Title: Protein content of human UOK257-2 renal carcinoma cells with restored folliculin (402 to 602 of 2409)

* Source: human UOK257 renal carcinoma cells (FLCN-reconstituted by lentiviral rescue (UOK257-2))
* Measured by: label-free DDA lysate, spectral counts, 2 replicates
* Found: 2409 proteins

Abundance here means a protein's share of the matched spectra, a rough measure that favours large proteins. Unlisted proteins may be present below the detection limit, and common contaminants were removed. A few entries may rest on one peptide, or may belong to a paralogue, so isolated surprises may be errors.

402. RPL24 Large ribosomal subunit protein eL24 | 0.056%
403. ALDH7A1 Alpha-aminoadipic semialdehyde dehydrogenase | 0.056%
404. SNX3 Sorting nexin-3 | 0.056%
405. CAST Calpastatin | 0.056%
406. STOML2 Stomatin-like protein 2, mitochondrial | 0.056%
407. BUB3 Mitotic checkpoint protein BUB3 | 0.056%
408. OLA1 Obg-like ATPase 1 | 0.056%
409. S100A4 Protein S100-A4 | 0.056%
410. DCTN2 Dynactin subunit 2 | 0.055%
411. SPAG9 C-Jun-amino-terminal kinase-interacting protein 4 | 0.055%
412. EIF2S1 Eukaryotic translation initiation factor 2 subunit 1 | 0.055%
413. PSMA4 Proteasome subunit alpha type-4 | 0.055%
414. PSMA3 Proteasome subunit alpha type-3 | 0.055%
415. DDX39B Spliceosome RNA helicase DDX39B | 0.055%
416. EIF4H Eukaryotic translation initiation factor 4H | 0.055%
417. APEX1 DNA repair nuclease/redox regulator APEX1 | 0.055%
418. EIF4A3 Eukaryotic initiation factor 4A-III | 0.055%
419. SERPINH1 Serpin H1 | 0.055%
420. RPL11 Large ribosomal subunit protein uL5 | 0.053%
421. 1919 | 0.053%
422. PDCD6IP Programmed cell death 6-interacting protein | 0.053%
423. PTRF | 0.053%
424. ATP6V1B2 V-type proton ATPase subunit B, brain isoform | 0.053%
425. NUP93 Nuclear pore complex protein Nup93 | 0.053%
426. IPO7 Importin-7 | 0.053%
427. PCBP2 Poly(rC)-binding protein 2 | 0.053%
428. SERBP1 SERPINE1 mRNA-binding protein 1 | 0.053%
429. PSMA7 Proteasome subunit alpha type-7 | 0.053%
430. RPL15 Large ribosomal subunit protein eL15 | 0.053%
431. RPL27A Large ribosomal subunit protein uL15 | 0.053%
432. S100A10 Protein S100-A10 | 0.053%
433. LARS | 0.053%
434. XPO1 Exportin-1 | 0.052%
435. PRDX3 Thioredoxin-dependent peroxide reductase, mitochondrial | 0.052%
436. EHD4 EH domain-containing protein 4 | 0.052%
437. MCM4 DNA replication licensing factor MCM4 | 0.052%
438. RPL9 Large ribosomal subunit protein uL6 | 0.052%
439. ALDH18A1 Delta-1-pyrroline-5-carboxylate synthase | 0.052%
440. PTGES3 Prostaglandin E synthase 3 | 0.052%
441. SSB Lupus La protein | 0.051%
442. KTN1 Kinectin | 0.051%
443. RUVBL1 RuvB-like 1 | 0.051%
444. FKBP4 Peptidyl-prolyl cis-trans isomerase FKBP4 | 0.051%
445. HSD17B4 Peroxisomal multifunctional enzyme type 2 | 0.051%
446. SEC31A Protein transport protein Sec31A | 0.051%
447. HNRNPH3 Heterogeneous nuclear ribonucleoprotein H3 | 0.051%
448. PEBP1 Phosphatidylethanolamine-binding protein 1 | 0.051%
449. CLIC4 Chloride intracellular channel protein 4 | 0.051%
450. DDX17 Probable ATP-dependent RNA helicase DDX17 | 0.051%
451. UBE2N/UBE2NL Ubiquitin-conjugating enzyme E2 N | 0.051%
452. LPP Lipoma-preferred partner | 0.051%
453. EIF6 Eukaryotic translation initiation factor 6 | 0.05%
454. RPN2 Dolichyl-diphosphooligosaccharide--protein glycosyltransferase subunit 2 | 0.05%
455. FXR1 RNA-binding protein FXR1 | 0.05%
456. UBE2V1 Ubiquitin-conjugating enzyme E2 variant 1 | 0.05%
457. ATP5O | 0.05%
458. CBX3 Chromobox protein homolog 3 | 0.05%
459. AHSA1 Activator of 90 kDa heat shock protein ATPase homolog 1 | 0.05%
460. APRT Adenine phosphoribosyltransferase | 0.05%
461. PSMB8 Proteasome subunit beta type-8 | 0.05%
462. VAT1 Synaptic vesicle membrane protein VAT-1 homolog | 0.05%
463. ACAT1 Acetyl-CoA acetyltransferase, mitochondrial | 0.05%
464. GMPS GMP synthase [glutamine-hydrolyzing] | 0.05%
465. SSBP1 Single-stranded DNA-binding protein, mitochondrial | 0.05%
466. GSTO1 Glutathione S-transferase omega-1 | 0.05%
467. CAPNS1 Calpain small subunit 1 | 0.05%
468. LAP3 Cytosol aminopeptidase | 0.05%
469. RPL34 Large ribosomal subunit protein eL34 | 0.05%
470. SRSF3 Serine/arginine-rich splicing factor 3 | 0.05%
471. RPL30 Large ribosomal subunit protein eL30 | 0.05%
472. CDC37 Hsp90 co-chaperone Cdc37 | 0.048%
473. PTGR1 Prostaglandin reductase 1 | 0.048%
474. ATP5H | 0.048%
475. SKP1 S-phase kinase-associated protein 1 | 0.048%
476. YWHAH 14-3-3 protein eta | 0.048%
477. RPS14 Small ribosomal subunit protein uS11 | 0.048%
478. RPS21 Small ribosomal subunit protein eS21 | 0.048%
479. HPRT1 Hypoxanthine-guanine phosphoribosyltransferase | 0.048%
480. PSMD3 26S proteasome non-ATPase regulatory subunit 3 | 0.048%
481. SRSF2 Serine/arginine-rich splicing factor 2 | 0.048%
482. RPL26 Large ribosomal subunit protein uL24 | 0.048%
483. PUF60 Poly(U)-binding-splicing factor PUF60 | 0.048%
484. H2AFY | 0.048%
485. GOT2 Aspartate aminotransferase, mitochondrial | 0.048%
486. RANGAP1 Ran GTPase-activating protein 1 | 0.048%
487. CAPRIN1 Caprin-1 | 0.048%
488. NASP Nuclear autoantigenic sperm protein | 0.047%
489. ERAP1 Endoplasmic reticulum aminopeptidase 1 | 0.047%
490. ALDH1B1 Aldehyde dehydrogenase X, mitochondrial | 0.047%
491. TRAP1 Heat shock protein 75 kDa, mitochondrial | 0.047%
492. TXNDC5 Thioredoxin domain-containing protein 5 | 0.047%
493. ALDH9A1 4-trimethylaminobutyraldehyde dehydrogenase | 0.047%
494. SNX5 Sorting nexin-5 | 0.047%
495. USP5 Ubiquitin carboxyl-terminal hydrolase 5 | 0.047%
496. TUBB6 Tubulin beta-6 chain | 0.047%
497. PSAT1 Phosphoserine aminotransferase | 0.047%
498. GOT1 Aspartate aminotransferase, cytoplasmic | 0.047%
499. ENAH Protein enabled homolog | 0.047%
500. RHOA Transforming protein RhoA | 0.047%
501. ANP32A Acidic leucine-rich nuclear phosphoprotein 32 family member A | 0.047%
502. POR NADPH--cytochrome P450 reductase | 0.046%
503. PRDX5 Peroxiredoxin-5, mitochondrial | 0.046%
504. UQCRC1 Cytochrome b-c1 complex subunit 1, mitochondrial | 0.046%
505. EHD1 EH domain-containing protein 1 | 0.046%
506. ILF3 Interleukin enhancer-binding factor 3 | 0.046%
507. TCOF1 Treacle protein | 0.046%
508. PRPS1 Ribose-phosphate pyrophosphokinase 1 | 0.046%
509. HUWE1 E3 ubiquitin-protein ligase HUWE1 | 0.046%
510. ILF2 Interleukin enhancer-binding factor 2 | 0.046%
511. COPB2 Coatomer subunit beta' | 0.046%
512. ETF1 Eukaryotic peptide chain release factor subunit 1 | 0.046%
513. RPL35A Large ribosomal subunit protein eL33 | 0.046%
514. MIF Macrophage migration inhibitory factor | 0.046%
515. ERP29 Endoplasmic reticulum resident protein 29 | 0.044%
516. TRIP6 Thyroid receptor-interacting protein 6 | 0.044%
517. GSPT1 Eukaryotic peptide chain release factor GTP-binding subunit ERF3A | 0.044%
518. DPYSL3 Dihydropyrimidinase-related protein 3 | 0.044%
519. RALY RNA-binding protein Raly | 0.044%
520. TOMM70A | 0.044%
521. GLRX3 Glutaredoxin-3 | 0.044%
522. SRSF6 Serine/arginine-rich splicing factor 6 | 0.044%
523. CCAR2 Cell cycle and apoptosis regulator protein 2 | 0.044%
524. RPS25 Small ribosomal subunit protein eS25 | 0.044%
525. ATP5C1 | 0.044%
526. NACA | 0.044%
527. VASP Vasodilator-stimulated phosphoprotein | 0.044%
528. DNAJC7 DnaJ homolog subfamily C member 7 | 0.044%
529. HADHB Trifunctional enzyme subunit beta, mitochondrial | 0.044%
530. EIF3I Eukaryotic translation initiation factor 3 subunit I | 0.044%
531. SRSF7 Serine/arginine-rich splicing factor 7 | 0.044%
532. DDB1 DNA damage-binding protein 1 | 0.044%
533. EEF1B2 Elongation factor 1-beta | 0.044%
534. MYH10 Myosin-10 | 0.043%
535. IPO5 Importin-5 | 0.043%
536. EIF3H Eukaryotic translation initiation factor 3 subunit H | 0.043%
537. AK2 Adenylate kinase 2, mitochondrial | 0.043%
538. PML Protein PML | 0.043%
539. RPS15A Small ribosomal subunit protein uS8 | 0.043%
540. ESYT1 Extended synaptotagmin-1 | 0.043%
541. ARPC3 Actin-related protein 2/3 complex subunit 3 | 0.043%
542. CLTA Clathrin light chain A | 0.043%
543. NOP58 Nucleolar protein 58 | 0.043%
544. ARHGDIA Rho GDP-dissociation inhibitor 1 | 0.043%
545. ANXA11 Annexin A11 | 0.043%
546. PPM1G Protein phosphatase 1G | 0.043%
547. CNBP CCHC-type zinc finger nucleic acid binding protein | 0.042%
548. CNDP2 Cytosolic non-specific dipeptidase | 0.042%
549. BCAP31 B-cell receptor-associated protein 31 | 0.042%
550. DCTN1 Dynactin subunit 1 | 0.042%
551. PSMD13 26S proteasome non-ATPase regulatory subunit 13 | 0.042%
552. SEC24C Protein transport protein Sec24C | 0.042%
553. HGS Hepatocyte growth factor-regulated tyrosine kinase substrate | 0.042%
554. ARF3/ARF1 ADP-ribosylation factor 3 | 0.042%
555. USP14 Ubiquitin carboxyl-terminal hydrolase 14 | 0.042%
556. PRRC2C Protein PRRC2C | 0.042%
557. S100A6 Protein S100-A6 | 0.042%
558. NOP2 28S rRNA (cytosine(4447)-C(5))-methyltransferase | 0.042%
559. RPL23 Large ribosomal subunit protein uL14 | 0.042%
560. TCEA1 Transcription elongation factor A protein 1 | 0.042%
561. BZW1 eIF5-mimic protein 2 | 0.042%
562. RTN4 Reticulon-4 | 0.042%
563. LMNB2 Lamin-B2 | 0.042%
564. IARS2 Isoleucine--tRNA ligase, mitochondrial | 0.042%
565. SF3A1 Splicing factor 3A subunit 1 | 0.042%
566. CDK1 Cyclin-dependent kinase 1 | 0.042%
567. RPS23 Small ribosomal subunit protein uS12 | 0.042%
568. RCN1 Reticulocalbin-1 | 0.04%
569. STRAP Serine-threonine kinase receptor-associated protein | 0.04%
570. ATP6V1A V-type proton ATPase catalytic subunit A | 0.04%
571. RPL18 Large ribosomal subunit protein eL18 | 0.04%
572. COPB1 Coatomer subunit beta | 0.04%
573. ST13/ST13P5/ST13P4 Hsc70-interacting protein | 0.04%
574. SAR1A Small COPII coat GTPase SAR1A | 0.04%
575. HNRNPR Heterogeneous nuclear ribonucleoprotein R | 0.04%
576. ALYREF THO complex subunit 4 | 0.04%
577. RAC1/RAC3 Ras-related C3 botulinum toxin substrate 1 | 0.04%
578. ARHGAP18 Rho GTPase-activating protein 18 | 0.04%
579. NUDT5 ADP-sugar pyrophosphatase | 0.04%
580. PSMC3 26S proteasome regulatory subunit 6A | 0.04%
581. PALLD Palladin | 0.04%
582. FAM49B | 0.04%
583. PSME1 Proteasome activator complex subunit 1 | 0.04%
584. RAB11A/RAB11B Ras-related protein Rab-11A | 0.04%
585. WARS | 0.04%
586. ALDH2 Aldehyde dehydrogenase, mitochondrial | 0.04%
587. SMS Spermine synthase | 0.04%
588. PSMB4 Proteasome subunit beta type-4 | 0.04%
589. CSDE1 Cold shock domain-containing protein E1 | 0.04%
590. ETFB Electron transfer flavoprotein subunit beta | 0.04%
591. SRP72 Signal recognition particle subunit SRP72 | 0.04%
592. RTCB RNA-splicing ligase RtcB homolog | 0.04%
593. PSMD11 26S proteasome non-ATPase regulatory subunit 11 | 0.04%
594. RPL38 Large ribosomal subunit protein eL38 | 0.04%
595. TCEB2 | 0.039%
596. MCM7 DNA replication licensing factor MCM7 | 0.039%
597. HN1L | 0.039%
598. MRPL12 Large ribosomal subunit protein bL12m | 0.039%
599. STMN1 Stathmin | 0.039%
600. PFN2 Profilin-2 | 0.039%
601. PPP2CA Serine/threonine-protein phosphatase 2A catalytic subunit alpha isoform | 0.039%
602. RPS17 Small ribosomal subunit protein eS17 | 0.039%